Mus musculus Gsdma2 (Gasdermin-A2)

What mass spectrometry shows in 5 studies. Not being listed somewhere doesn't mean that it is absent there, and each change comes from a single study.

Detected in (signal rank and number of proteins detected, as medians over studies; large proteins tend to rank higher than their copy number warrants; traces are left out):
• gastric epithelial cells — no. 350 of 4400 (1 study)
• stomach — no. 1300 of 7700 (3 studies, 950 to 5200)
• cone photoreceptors — no. 600 of 1100 (1 study)